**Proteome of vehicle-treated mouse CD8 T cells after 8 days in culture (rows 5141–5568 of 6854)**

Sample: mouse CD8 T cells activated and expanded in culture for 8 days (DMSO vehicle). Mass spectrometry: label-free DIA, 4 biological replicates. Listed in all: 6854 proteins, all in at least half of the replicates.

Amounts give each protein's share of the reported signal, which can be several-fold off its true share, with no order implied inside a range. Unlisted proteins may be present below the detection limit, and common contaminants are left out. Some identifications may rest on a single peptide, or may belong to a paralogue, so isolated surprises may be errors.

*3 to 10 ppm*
Aagab
Aamdc
Aar2
Abcb8
Abcc4
Abcg1
Abhd6
Acbd5
Acbd6
Adam19
Adam8
Adgrg5
Adnp2
Aff3
Ago1
Akap9
Akt1s1
Aldh6a1
Alg11
Ankh
Ankib1
Ankrd10
Ankrd11
Ankrd46
Anks1a
Ap3m2
Ap5m1
Aplf
Aqp9
Arfrp1
Arhgap21
Arih2
Arln
Aspm
Atg2b
B3galt6
Bach2
Bag4
Banp
Bcat1
Bckdhb
Bcl9l
Bcor
Bend3
Bet1
Bicral
Bloc1s5
Borcs5
Brip1
Brms1l
Btbd9
Cables1
Calhm2
Camk1d
Casc3
Casp9
Ccnl1
Cd1d1
Cd27
Cdc26
Cdin1
Cdkn2aipnl
Cdkn2c
Cdkn2d
Cep120
Cep128
Cep131
Cep152
Cep350
Cfap36
Chid1
Cmpk2
Cnnm4
Cnst
Cntrob
Commd1
Commd8
Cracr2a
Ctdsp1
Ctnna1
Ctsl
Custos
Cwf19l2
D17h6s53e
Dcp2
Dctn6
Dennd1c
Dennd6a
Dhps
Dis3l
Dlgap4
Dmd
Dmxl1
Dnajc5
Dph6
Dph7
Drosha
Dus2
Dxo
Dym
E2f8
E9Q0B3 (Uncharacterized membrane protein C3orf80 homolog)
Eapp
Ece1
Edem2
Eef1akmt4
Ehbp1l1
Elof1
Engase
Enoph1
Ensa
Eogt
Espl1
Etv3
Evi2a
Exd2
Exoc6
Fadd
Fam118b
Fam210a
Fam234b
Fanca
Fars2
Fastkd2
Fbxo22
Fbxo4
Fignl1
Flad1
Fn3krp
Fndc3a
Gab3
Galnt4/Galnt2
Gbp5
Gemin8
Gen1
Gins2
Gipc1
Glcci1
Gnptg
Gon4l
Gpn1
Gpr89
Gpsm1
Grm1
Gtf2a1
Gtf2a2
Gtf2e2
Gtf2h3
Gtf2h4
Gtpbp3
H3c1/H3c2
Haus1
Haus2
Haus8
Hbs1l
Hcst
Hdac10
Hemk2
Hide1
Hif1an
Hlcs
Hmces
Hopx
Hpdl
Hps5
Hpse
Hs1bp3
Hvcn1
Ice2
Icos
Ikbke
Il21r
Ing5
Ipo13
Isca1
Itfg1
Itga2
Itgb3bp
Itpk1
Jade3
Jak2
Junb
Kcmf1
Kdm4b
Kdm6a
Khnyn
Kiaa0319l
Kif1b
Kifbp
Klhl9
Klrd1
Knstrn
L3mbtl2
Ldhb
Lin37
Lin54
Llgl1
Lsm11
Ltb
Ly6a
Lyrm7
Maco1
Map2k5
Map3k3
Map3k5
Map3k7
Mapk9
Med19
Mettl14
Mettl15
Mettl5
Mfsd6
Micu2
Mlf2
Mmtag2
Mpi
Mplkip
Mrm1
Mrs2
Mrtfb
Msl2
mt-Co3
Mt-Cyb
mt-Nd2
Mterf4
Mtfr1l
Mtnd5
Mysm1
Naf1
Ncald
Ncf1
Ncf4
Ncoa6
Ndst2
Necap1
Nfkbia
Ngrn
Niban2
Nipal3
Nisch
Notch2
Npat
Nqo2
Nr2c1
Nrde2
Nsrp1
Nsun6
Ntaq1
Nubpl
Nudt19
Nudt4
Oip5
P2ry14
Parp12
Pask
Pcm1
Pde6d
Peak1
Pex5
Pex6
Pglyrp1
Pgpep1
Phf19
Phf20l1
Pias4
Pik3ap1
Pik3ip1
Plcb3
Plod2
Poglut3
Pole4
Polr2d
Polrmt
Pomk
Pop5
Ppfia2
Pptc7
Prkab1
Prkar2b
Prkx
Pstk
Ptgr1
Ptprs
Q3TTL0 (Uncharacterized protein C3orf38 homolog)
Q5XFZ0 (UPF0711 protein C18orf21 homolog)
Q80WR5 (UPF0688 protein C1orf174 homolog)
Q8VE95 (UPF0598 protein C8orf82 homolog)
Q91V76 (Ester hydrolase C11orf54 homolog)
Qpctl
Qtrt2
Rab11fip1
Rad9a
Rap2c
Rcbtb1
Rcn3
Recql4
Recql5
Relb
Resf1
Retreg2
Rgs18
Riok2
Rlim
Rmi1
Rnf14
Rnf149
Rnf181
Rp2
Rpusd2
Rrad
Rufy3
Rusf1
Rxrb
Sacs
Samsn1
Scap
Sdhaf1
Sema4f
Setx
Sft2d3
Sgk3
Sh3bp2
Sharpin
Sin3b
Sirt3
Sirt5
Slain1
Slc12a9
Slc25a35
Slc31a1
Slc33a1
Slc39a7
Slc4a2
Slco3a1
Smad4
Smc1b
Smg7
Snx18
Socs2
Specc1
Sphk2
Spice1
Srd5a3
St14
Stard4
Strada
Surf2
Swap70
Synrg
Tab1
Tab2
Tbc1d20
Tcf19
Tcf20
Tcf25
Telo2
Tex2
Tgfbi
Tgm2
Ticrr
Timm17a
Tjp1
Tle4
Tlk2
Tm7sf3
Tmed1
Tmed3
Tmed8
Tmem120a
Tmem177
Tmem219
Tmem222
Tmem245
Tmem41a
Tmf1
Tmub1
Tnfaip3
Tnfaip8
Tnfrsf10b
Tnk2
Tnrc6b
Tonsl
Tor3a
Trim12a
Trim16
Trim24
Trim32
Trim41
Trp53inp1
Trpm7
Trub2
Ttc9c
Tube1
Tubgcp5
Txlng
Ubap1
Ubn1
Ubn2
Ubxn6
Ucp2
Unc119
Usf2
Usp1
Ust
Uvrag
Uxt
Vps50
Wars2
Wdr11
Wdr73
Xiap
Ydjc
Yipf6
Yju2b
Zcchc2
Zfand6
Zfp2
Zfp62
Zmat3
Znf346
Znf574
Znf608
Znf652
Znf687
Znfx1
Zng1
Zscan21
Zswim8